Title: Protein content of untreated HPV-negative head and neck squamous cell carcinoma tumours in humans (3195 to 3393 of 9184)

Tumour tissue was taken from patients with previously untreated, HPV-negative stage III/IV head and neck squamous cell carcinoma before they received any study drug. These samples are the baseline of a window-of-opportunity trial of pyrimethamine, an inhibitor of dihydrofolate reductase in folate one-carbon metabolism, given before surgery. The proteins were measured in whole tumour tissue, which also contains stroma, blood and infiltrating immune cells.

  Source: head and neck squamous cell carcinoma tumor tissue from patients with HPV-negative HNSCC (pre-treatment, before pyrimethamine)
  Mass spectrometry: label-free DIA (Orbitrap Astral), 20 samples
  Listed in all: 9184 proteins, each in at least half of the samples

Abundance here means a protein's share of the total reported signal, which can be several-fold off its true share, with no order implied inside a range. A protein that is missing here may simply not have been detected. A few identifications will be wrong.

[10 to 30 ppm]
{"gene": "AAAS", "protein_name": "Aladin"}
{"gene": "AACS", "protein_name": "Acetoacetyl-CoA synthetase"}
{"gene": "AASDHPPT", "protein_name": "L-aminoadipate-semialdehyde dehydrogenase-phosphopantetheinyl transferase"}
{"gene": "ADISSP", "protein_name": "Adipose-secreted signaling protein"}
{"gene": "AGO2", "protein_name": "Protein argonaute-2"}
{"gene": "AKAP9", "protein_name": "A-kinase anchor protein 9"}
{"gene": "ALDH1B1", "protein_name": "Aldehyde dehydrogenase X, mitochondrial"}
{"gene": "ALG11", "protein_name": "GDP-Man:Man(3)GlcNAc(2)-PP-Dol alpha-1,2-mannosyltransferase"}
{"gene": "ALG2", "protein_name": "Alpha-1,3/1,6-mannosyltransferase ALG2"}
{"gene": "ANAPC1", "protein_name": "Anaphase-promoting complex subunit 1"}
{"gene": "ANAPC7", "protein_name": "Anaphase-promoting complex subunit 7"}
{"gene": "ANKRD44", "protein_name": "Serine/threonine-protein phosphatase 6 regulatory ankyrin repeat subunit B"}
{"gene": "AP2A2", "protein_name": "AP-2 complex subunit alpha-2"}
{"gene": "ARFGAP3", "protein_name": "ADP-ribosylation factor GTPase-activating protein 3"}
{"gene": "ARFGEF2", "protein_name": "Brefeldin A-inhibited guanine nucleotide-exchange protein 2"}
{"gene": "ARHGAP15", "protein_name": "Rho GTPase-activating protein 15"}
{"gene": "ARHGAP45", "protein_name": "Rho GTPase-activating protein 45"}
{"gene": "ARL3", "protein_name": "ADP-ribosylation factor-like protein 3"}
{"gene": "BDH2", "protein_name": "Dehydrogenase/reductase SDR family member 6"}
{"gene": "BORCS7", "protein_name": "BLOC-1-related complex subunit 7"}
{"gene": "BSDC1", "protein_name": "BSD domain-containing protein 1"}
{"gene": "C8G", "protein_name": "Complement component C8 gamma chain"}
{"gene": "CARS2", "protein_name": "Probable cysteine--tRNA ligase, mitochondrial"}
{"gene": "CASP3", "protein_name": "Caspase-3"}
{"gene": "CCDC124", "protein_name": "Coiled-coil domain-containing protein 124"}
{"gene": "CD248", "protein_name": "Endosialin"}
{"gene": "CDC42EP4", "protein_name": "Cdc42 effector protein 4"}
{"gene": "CDH3", "protein_name": "Cadherin-3"}
{"gene": "CEP41", "protein_name": "Centrosomal protein of 41 kDa"}
{"gene": "CES2", "protein_name": "Cocaine esterase"}
{"gene": "CHD1L", "protein_name": "Chromodomain-helicase-DNA-binding protein 1-like"}
{"gene": "COLEC12", "protein_name": "Collectin-12"}
{"gene": "COQ9", "protein_name": "Ubiquinone biosynthesis protein COQ9, mitochondrial"}
{"gene": "CPSF1", "protein_name": "Cleavage and polyadenylation specificity factor subunit 1"}
{"gene": "CRELD2", "protein_name": "Protein disulfide isomerase CRELD2"}
{"gene": "CSTF1", "protein_name": "Cleavage stimulation factor subunit 1"}
{"gene": "CSTF2T", "protein_name": "Cleavage stimulation factor subunit 2 tau variant"}
{"gene": "CUL4A", "protein_name": "Cullin-4A"}
{"gene": "CXADR", "protein_name": "Coxsackievirus and adenovirus receptor"}
{"gene": "DAGLB", "protein_name": "Diacylglycerol lipase-beta"}
{"gene": "DDX52", "protein_name": "Probable ATP-dependent RNA helicase DDX52"}
{"gene": "DEFA3", "protein_name": "Neutrophil defensin 3"}
{"gene": "DICER1", "protein_name": "Endoribonuclease Dicer"}
{"gene": "DLG1", "protein_name": "Disks large homolog 1"}
{"gene": "DMBT1", "protein_name": "Scavenger receptor cysteine-rich domain-containing protein DMBT1"}
{"gene": "DNAJC5", "protein_name": "DnaJ homolog subfamily C member 5"}
{"gene": "DVL2", "protein_name": "Segment polarity protein dishevelled homolog DVL-2"}
{"gene": "EED", "protein_name": "Polycomb protein EED"}
{"gene": "EIF4E2", "protein_name": "Eukaryotic translation initiation factor 4E type 2"}
{"gene": "ENY2", "protein_name": "Transcription and mRNA export factor ENY2"}
{"gene": "EPHA2", "protein_name": "Ephrin type-A receptor 2"}
{"gene": "ESRP2", "protein_name": "Epithelial splicing regulatory protein 2"}
{"gene": "EXD2", "protein_name": "Exonuclease 3'-5' domain-containing protein 2"}
{"gene": "F12", "protein_name": "Coagulation factor XII"}
{"gene": "FAH", "protein_name": "Fumarylacetoacetase"}
{"gene": "FAM210A", "protein_name": "Protein FAM210A"}
{"gene": "FAM83B", "protein_name": "Protein FAM83B"}
{"gene": "FDXR", "protein_name": "NADPH:adrenodoxin oxidoreductase, mitochondrial"}
{"gene": "FMNL3", "protein_name": "Formin-like protein 3"}
{"gene": "FOLR3", "protein_name": "Folate receptor gamma"}
{"gene": "FUCA2", "protein_name": "Plasma alpha-L-fucosidase"}
{"gene": "GALM", "protein_name": "Galactose mutarotase"}
{"gene": "GALNT2", "protein_name": "Polypeptide N-acetylgalactosaminyltransferase 2"}
{"gene": "GALNT3", "protein_name": "Polypeptide N-acetylgalactosaminyltransferase 3"}
{"gene": "GBP4", "protein_name": "Guanylate-binding protein 4"}
{"gene": "GGCX", "protein_name": "Vitamin K-dependent gamma-carboxylase"}
{"gene": "GIMAP1", "protein_name": "GTPase IMAP family member 1"}
{"gene": "GIT2", "protein_name": "ARF GTPase-activating protein GIT2"}
{"gene": "GLIPR2", "protein_name": "Golgi-associated plant pathogenesis-related protein 1"}
{"gene": "GNB4", "protein_name": "Guanine nucleotide-binding protein subunit beta-4"}
{"gene": "GNE", "protein_name": "Bifunctional UDP-N-acetylglucosamine 2-epimerase/N-acetylmannosamine kinase"}
{"gene": "GOLM2", "protein_name": "Protein GOLM2"}
{"gene": "GSDMD", "protein_name": "Gasdermin-D"}
{"gene": "GUK1", "protein_name": "Guanylate kinase"}
{"gene": "HDHD5", "protein_name": "Haloacid dehalogenase-like hydrolase domain-containing 5"}
{"gene": "HIKESHI", "protein_name": "Protein Hikeshi"}
{"gene": "HMGN4", "protein_name": "High mobility group nucleosome-binding domain-containing protein 4"}
{"gene": "HNMT", "protein_name": "Histamine N-methyltransferase"}
{"gene": "HOPX", "protein_name": "Homeodomain-only protein"}
{"gene": "IDE", "protein_name": "Insulin-degrading enzyme"}
{"gene": "IDUA", "protein_name": "Alpha-L-iduronidase"}
{"gene": "IGF1R", "protein_name": "Insulin-like growth factor 1 receptor"}
{"gene": "IGFBP7", "protein_name": "Insulin-like growth factor-binding protein 7"}
{"gene": "IGHV3-15", "protein_name": "Immunoglobulin heavy variable 3-15"}
{"gene": "IL16", "protein_name": "Pro-interleukin-16"}
{"gene": "IL4I1", "protein_name": "L-amino-acid oxidase"}
{"gene": "IMPA2", "protein_name": "Inositol monophosphatase 2"}
{"gene": "INTS4", "protein_name": "Integrator complex subunit 4"}
{"gene": "IRF3", "protein_name": "Interferon regulatory factor 3"}
{"gene": "ISLR", "protein_name": "Immunoglobulin superfamily containing leucine-rich repeat protein"}
{"gene": "JADE3", "protein_name": "Protein Jade-3"}
{"gene": "JMJD6", "protein_name": "Bifunctional arginine demethylase and lysyl-hydroxylase JMJD6"}
{"gene": "KPNA1", "protein_name": "Importin subunit alpha-5"}
{"gene": "LGALSL", "protein_name": "Galectin-related protein"}
{"gene": "LLGL1", "protein_name": "Lethal(2) giant larvae protein homolog 1"}
{"gene": "MAN1A1", "protein_name": "Mannosyl-oligosaccharide 1,2-alpha-mannosidase IA"}
{"gene": "MAP3K20", "protein_name": "Mitogen-activated protein kinase kinase kinase 20"}
{"gene": "MCM2", "protein_name": "DNA replication licensing factor MCM2"}
{"gene": "MECR", "protein_name": "Enoyl-[acyl-carrier-protein] reductase, mitochondrial"}
{"gene": "METTL3", "protein_name": "N(6)-adenosine-methyltransferase catalytic subunit METTL3"}
{"gene": "MFN2", "protein_name": "Mitofusin-2"}
{"gene": "MIER1", "protein_name": "Mesoderm induction early response protein 1"}
{"gene": "MIPEP", "protein_name": "Mitochondrial intermediate peptidase"}
{"gene": "MMUT", "protein_name": "Methylmalonyl-CoA mutase, mitochondrial"}
{"gene": "MPRIP", "protein_name": "Myosin phosphatase Rho-interacting protein"}
{"gene": "MRPL2", "protein_name": "Large ribosomal subunit protein uL2m"}
{"gene": "MRPS7", "protein_name": "Small ribosomal subunit protein uS7m"}
{"gene": "MTCL1", "protein_name": "Microtubule cross-linking factor 1"}
{"gene": "MXRA7", "protein_name": "Matrix-remodeling-associated protein 7"}
{"gene": "MYD88", "protein_name": "Myeloid differentiation primary response protein MyD88"}
{"gene": "MYLK", "protein_name": "Myosin light chain kinase, smooth muscle"}
{"gene": "NAA11", "protein_name": "N-alpha-acetyltransferase 11"}
{"gene": "NAE1", "protein_name": "NEDD8-activating enzyme E1 regulatory subunit"}
{"gene": "NAPG", "protein_name": "Gamma-soluble NSF attachment protein"}
{"gene": "NDUFB9", "protein_name": "NADH dehydrogenase [ubiquinone] 1 beta subcomplex subunit 9"}
{"gene": "NDUFS7", "protein_name": "NADH dehydrogenase [ubiquinone] iron-sulfur protein 7, mitochondrial"}
{"gene": "NECAP2", "protein_name": "Adaptin ear-binding coat-associated protein 2"}
{"gene": "NHSL3", "protein_name": "NHS-like protein 3"}
{"gene": "NPTN", "protein_name": "Neuroplastin"}
{"gene": "NRBP1", "protein_name": "Nuclear receptor-binding protein"}
{"gene": "NT5C", "protein_name": "5'(3')-deoxyribonucleotidase, cytosolic type"}
{"gene": "NT5C3A", "protein_name": "Cytosolic 5'-nucleotidase 3A"}
{"gene": "NT5DC1", "protein_name": "5'-nucleotidase domain-containing protein 1"}
{"gene": "NUDCD1", "protein_name": "NudC domain-containing protein 1"}
{"gene": "NUDT8", "protein_name": "Mitochondrial coenzyme A diphosphatase NUDT8"}
{"gene": "NUFIP2", "protein_name": "FMR1-interacting protein NUFIP2"}
{"gene": "NUP210", "protein_name": "Nuclear pore membrane glycoprotein 210"}
{"gene": "OGT", "protein_name": "UDP-N-acetylglucosamine--peptide N-acetylglucosaminyltransferase 110 kDa subunit"}
{"gene": "OXSM", "protein_name": "3-oxoacyl-[acyl-carrier-protein] synthase, mitochondrial"}
{"gene": "PALS1", "protein_name": "Protein PALS1"}
{"gene": "PBXIP1", "protein_name": "Pre-B-cell leukemia transcription factor-interacting protein 1"}
{"gene": "PDHX", "protein_name": "Pyruvate dehydrogenase protein X component, mitochondrial"}
{"gene": "PDIA5", "protein_name": "Protein disulfide-isomerase A5"}
{"gene": "PFAS", "protein_name": "Phosphoribosylformylglycinamidine synthase"}
{"gene": "PHAX", "protein_name": "Phosphorylated adapter RNA export protein"}
{"gene": "PHLDB3", "protein_name": "Pleckstrin homology-like domain family B member 3"}
{"gene": "PLOD3", "protein_name": "Multifunctional procollagen lysine hydroxylase and glycosyltransferase LH3"}
{"gene": "PLXNA1", "protein_name": "Plexin-A1"}
{"gene": "PNN", "protein_name": "Pinin"}
{"gene": "POGLUT3", "protein_name": "Protein O-glucosyltransferase 3"}
{"gene": "POLR2C", "protein_name": "DNA-directed RNA polymerase II subunit RPB3"}
{"gene": "PON2", "protein_name": "Serum paraoxonase/arylesterase 2"}
{"gene": "PPCS", "protein_name": "Phosphopantothenate--cysteine ligase"}
{"gene": "PPP1R14C", "protein_name": "Protein phosphatase 1 regulatory subunit 14C"}
{"gene": "PTPN12", "protein_name": "Tyrosine-protein phosphatase non-receptor type 12"}
{"gene": "PTPRF", "protein_name": "Receptor-type tyrosine-protein phosphatase F"}
{"gene": "Q6ZSR9", "protein_name": "Uncharacterized protein FLJ45252"}
{"gene": "RAB27B", "protein_name": "Ras-related protein Rab-27B"}
{"gene": "RAB38", "protein_name": "Ras-related protein Rab-38"}
{"gene": "RALGAPA2", "protein_name": "Ral GTPase-activating protein subunit alpha-2"}
{"gene": "RFC5", "protein_name": "Replication factor C subunit 5"}
{"gene": "RTKN", "protein_name": "Rhotekin"}
{"gene": "SAA2", "protein_name": "Serum amyloid A-2 protein"}
{"gene": "SDR16C5", "protein_name": "Epidermal retinol dehydrogenase 2"}
{"gene": "SEC24A", "protein_name": "Protein transport protein Sec24A"}
{"gene": "SH3BP1", "protein_name": "SH3 domain-binding protein 1"}
{"gene": "SHMT1", "protein_name": "Serine hydroxymethyltransferase, cytosolic"}
{"gene": "SIN3A", "protein_name": "Paired amphipathic helix protein Sin3a"}
{"gene": "SKIC2", "protein_name": "Superkiller complex protein 2"}
{"gene": "SLC1A4", "protein_name": "Neutral amino acid transporter A"}
{"gene": "SLC27A4", "protein_name": "Long-chain fatty acid transport protein 4"}
{"gene": "SLC7A1", "protein_name": "High affinity cationic amino acid transporter 1"}
{"gene": "SMC3", "protein_name": "Structural maintenance of chromosomes protein 3"}
{"gene": "SPINT2", "protein_name": "Kunitz-type protease inhibitor 2"}
{"gene": "SPTLC2", "protein_name": "Serine palmitoyltransferase 2"}
{"gene": "SRSF5", "protein_name": "Serine/arginine-rich splicing factor 5"}
{"gene": "STAT5A", "protein_name": "Signal transducer and activator of transcription 5A"}
{"gene": "STAU2", "protein_name": "Double-stranded RNA-binding protein Staufen homolog 2"}
{"gene": "STK10", "protein_name": "Serine/threonine-protein kinase 10"}
{"gene": "SUMO3", "protein_name": "Small ubiquitin-related modifier 3"}
{"gene": "SYAP1", "protein_name": "Synapse-associated protein 1"}
{"gene": "SYNPO2", "protein_name": "Synaptopodin-2"}
{"gene": "TAOK1", "protein_name": "Serine/threonine-protein kinase TAO1"}
{"gene": "TBCD", "protein_name": "Tubulin-specific chaperone D"}
{"gene": "TBXAS1", "protein_name": "Thromboxane-A synthase"}
{"gene": "TERF2", "protein_name": "Telomeric repeat-binding factor 2"}
{"gene": "TFIP11", "protein_name": "Tuftelin-interacting protein 11"}
{"gene": "THUMPD1", "protein_name": "THUMP domain-containing protein 1"}
{"gene": "TK2", "protein_name": "Thymidine kinase 2, mitochondrial"}
{"gene": "TLR3", "protein_name": "Toll-like receptor 3"}
{"gene": "TMEM263", "protein_name": "Transmembrane protein 263"}
{"gene": "TMEM41B", "protein_name": "Transmembrane protein 41B"}
{"gene": "TMTC3", "protein_name": "Protein O-mannosyl-transferase TMTC3"}
{"gene": "TRAF6", "protein_name": "TNF receptor-associated factor 6"}
{"gene": "TRAFD1", "protein_name": "TRAF-type zinc finger domain-containing protein 1"}
{"gene": "TRMT1L", "protein_name": "tRNA (guanine(27)-N(2))-dimethyltransferase"}
{"gene": "TTC1", "protein_name": "Tetratricopeptide repeat protein 1"}
{"gene": "TUFT1", "protein_name": "Tuftelin"}
{"gene": "TXNDC9", "protein_name": "Thioredoxin domain-containing protein 9"}
{"gene": "U2SURP", "protein_name": "U2 snRNP-associated SURP motif-containing protein"}
{"gene": "UBE2F", "protein_name": "NEDD8-conjugating enzyme UBE2F"}
{"gene": "UBE2K", "protein_name": "Ubiquitin-conjugating enzyme E2 K"}
{"gene": "UBE2Z", "protein_name": "Ubiquitin-conjugating enzyme E2 Z"}
{"gene": "UBL4A", "protein_name": "Ubiquitin-like protein 4A"}
{"gene": "USP8", "protein_name": "Ubiquitin carboxyl-terminal hydrolase 8"}
{"gene": "WBP2", "protein_name": "WW domain-binding protein 2"}
{"gene": "WDR18", "protein_name": "WD repeat-containing protein 18"}
{"gene": "WDR43", "protein_name": "WD repeat-containing protein 43"}
{"gene": "WDR6", "protein_name": "tRNA (34-2'-O)-methyltransferase regulator WDR6"}